Phosphoribosylformylglycinamidine cyclo-ligase, chloroplastic (PUR5), Arabidopsis thaliana [Q05728]

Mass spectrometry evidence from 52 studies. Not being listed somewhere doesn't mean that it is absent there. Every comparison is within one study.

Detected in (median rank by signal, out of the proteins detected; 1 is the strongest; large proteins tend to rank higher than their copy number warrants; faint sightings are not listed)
- mature pollen; rank 290 of 3700 (1 study)
- cell suspension culture; rank 730 of 4800 (1 study)
- cultured cells; rank 1000 of 3500 (3 studies, 410 to 1400)
- leaf epidermis (Arabidopsis thaliana with Fusarium graminearum); rank 1100 of 3600 (1 study)
- seed; rank 1300 of 4600 (2 studies, 910 to 1700)
- seedling; rank 1400 of 4500 (16 studies, middle half 1200 to 1600)
- root; rank 1600 of 5700 (6 studies, 790 to 2000)
- whole plant; rank 1900 of 4600 (5 studies, 1100 to 2200)
- leaf; rank 1500 of 2800 (11 studies, middle half 1400 to 1700)
- leaf epidermis; rank 1800 of 3700 (1 study)
- shoot; rank 2100 of 4400 (5 studies, 1400 to 2300)
- rosette; rank 2000 of 3800 (3 studies, 1100 to 2500)

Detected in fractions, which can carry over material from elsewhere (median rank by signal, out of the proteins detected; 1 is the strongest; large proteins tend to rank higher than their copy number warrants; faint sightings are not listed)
- cell suspension culture, soluble fraction; rank 500 of 6000 (1 study)

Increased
- iron deficiency vs control — rosette leaves of hydroponically grown Arabidopsis thaliana Col-0 plants — 2.1-fold (n=4)
- simultaneous copper and iron deficiency vs control — rosette leaves of hydroponically grown Arabidopsis thaliana Col-0 plants — 2.1-fold (n=4)
- pNHP1 line vs wild type — leaves of 28-day-old Arabidopsis thaliana plants — 1.6-fold (n=3)
- Cvi-0 vs Col-0, imbibed seeds, monosomal fraction — seeds of Arabidopsis thaliana accession Cvi-0 vs seeds of Arabidopsis thaliana accession Col-0 — 2.3-fold (n=3)